== Serum response factor (SRF), Homo sapiens ==

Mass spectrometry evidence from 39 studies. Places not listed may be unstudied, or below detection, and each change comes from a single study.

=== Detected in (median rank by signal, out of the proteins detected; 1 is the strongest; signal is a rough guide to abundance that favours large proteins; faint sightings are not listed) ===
• THP-1 cells | rank 2600 of 4800 (3 studies, 1400 to 3200)
• cancer cell lines | rank 3600 of 7300 (1 study)
• MCF-7 cells | rank 3700 of 7400 (3 studies, 1700 to 5400)
• LP-1 cells | rank 4000 of 8100 (1 study)
• A431 cells | rank 4400 of 7900 (1 study)
• NCI-H2030 cells | rank 4500 of 7900 (1 study)
• cerebral organoids | rank 4500 of 7700 (2 studies, 3800 to 5100)
• OPM-2 cells | rank 4600 of 8100 (1 study)
• induced pluripotent stem cells | rank 5000 of 9600 (3 studies, 2100 to 5900)
• Merkel cell carcinoma xenograft tumor (Homo sapiens with Mus musculus) | rank 5300 of 11000 (1 study)
• ARPE-19 cells | rank 5000 of 8300 (1 study)
• NCI-H1975 cells | rank 4900 of 7900 (1 study)
• MDA-MB-231 cells | rank 4900 of 7500 (2 studies, 3800 to 6000)
• HEK293T cells | rank 5100 of 8200 (2 studies, 3900 to 6400)
• Jurkat cells | rank 5100 of 7600 (4 studies, 3700 to 6200)
• MM.1S cells | rank 5300 of 7600 (2 studies, 4800 to 5800)
• embryoid bodies | rank 6200 of 9500 (1 study)
• iPSC-derived cardiomyocytes | rank 7300 of 11000 (1 study)

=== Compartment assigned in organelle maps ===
• nucleus | NCI-H1568 cells, NCI-H1975 cells, NCI-H2009 cells, NCI-H727 cells

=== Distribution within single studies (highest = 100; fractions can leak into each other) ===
• haematopoietic and lymphoid cancer cell lines 100, kidney cancer cell lines 91, breast cancer cell lines 83, esophagus cancer cell lines 76, down to prostate cancer cell lines 49
• HCC1569 cells 100, HCC1954 cells 70, MCF7 cells 62, LCC2 cells 57, down to HCC70 cells 42
• Jurkat cells 100, A431 cells 74, NCI-H2030 cells 67, NCI-H1975 cells 53, down to SK-MEL-2 cells 20

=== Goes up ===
• MFN2 knockout vs wild type — human HEK293 cells — 1.7-fold (n=5)
• iPSC 201B7 vs parental dermal fibroblasts — human induced pluripotent stem cells 201B7 vs human dermal fibroblasts HDF1388 in culture — quantified only in iPSC (n=3)
• differentiation day 1 (24 h) vs proliferating myoblasts (day -1) — immortalized human KM155C25 skeletal muscle satellite cells — 1.4-fold (n=3)
• differentiation day 2 (48 h) vs proliferating myoblasts (day -1) — immortalized human KM155C25 skeletal muscle satellite cells — 2.1-fold (n=3)
• differentiation day 3 (72 h) vs proliferating myoblasts (day -1) — immortalized human KM155C25 skeletal muscle satellite cells — 2.6-fold (n=3)
• differentiation day 4 (96 h) vs proliferating myoblasts (day -1) — immortalized human KM155C25 skeletal muscle satellite cells — 2.3-fold (n=3)
• tamoxifen-resistant (TAMR) vs parental, both serum-starved and unstimulated — human MCF7 breast cancer cells — 2.1-fold (n=3)
• 5 uM brequinar (24 h) vs DMSO — human PaTu-8988T pancreatic cancer cells — 1.6-fold (n=3)
• CTCF degradation by IAA (24 h) vs untreated — human SEM B-cell acute lymphoblastic leukemia cells carrying an auxin-inducible degron on CTCF — 1.3-fold (n=3)
• CTCF degradation by IAA (48 h) vs untreated — human SEM B-cell acute lymphoblastic leukemia cells carrying an auxin-inducible degron on CTCF — 1.4-fold (n=3)

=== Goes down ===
• EBV infection (4 days) vs uninfected — primary B cells isolated from human peripheral blood and cultured — 1.5-fold (n=3)
• EBV infection (7 days) vs uninfected — primary B cells isolated from human peripheral blood and cultured — 1.4-fold (n=3)
• EBV infection (14 days) vs uninfected — primary B cells isolated from human peripheral blood and cultured — 1.7-fold (n=3)
• EBV infection (28 days) vs uninfected — primary B cells isolated from human peripheral blood and cultured — 1.8-fold (n=3)
• hydrogen peroxide (2 h, lysed 24 h later) vs untreated — proliferative early-passage human IMR90 lung fibroblasts — 2.6-fold (n=3)
• day 3 of neuronal differentiation vs undifferentiated iPSCs — human KOLF2.1J iPSCs differentiated into neurons in culture — 1.6-fold (n=5)
• day 7 of neuronal differentiation vs undifferentiated iPSCs — human KOLF2.1J iPSCs differentiated into neurons in culture — 4.2-fold (n=5)
• day 10 of neuronal differentiation vs undifferentiated iPSCs — human KOLF2.1J iPSCs differentiated into neurons in culture — 5.9-fold (n=5)
• day 28 of neuronal differentiation vs undifferentiated iPSCs — human KOLF2.1J iPSCs differentiated into neurons in culture — quantified only in day 0 (n=5)

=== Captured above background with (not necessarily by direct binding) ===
• TCL1A antibody pull-down vs IgG isotype control — immunoprecipitates from human chronic lymphocytic leukemia cells vs immunoprecipitates from human B-cell lysates — quantified only in CLL TCL1A IP (n=3)

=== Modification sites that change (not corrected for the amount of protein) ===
• S224 phosphorylation (P11831): 10% serum (10 min) vs untreated — human cardiac myocytes (HCM) in culture — 1.9-fold lower (n=4)
• S224 phosphorylation (P11831): activation for 6 h vs unstimulated — human Jurkat T cells — 2.2-fold lower (n=3)
• S224 phosphorylation (P11831): kinase-dead DYRK1A(K188R)-SFB vs wild-type DYRK1A-SFB overexpression — human RPE-1 retinal pigment epithelial cells — 1.6-fold lower (n=4)
• S224 phosphorylation (P11831): MRTX1257 (72 h) vs DMSO — human SW837 colorectal cancer cells — 1.3-fold higher (n=4)
• S224 and/or S228 phosphorylation (P11831): 2 µM rosiglitazone vs solvent control — differentiated human SGBS adipocytes at day 12 — 1.9-fold lower (n=4)
• Y124 phosphorylation (P11831): 10% serum (10 min) vs untreated — human HaCaT cells — 2.5-fold higher (n=4)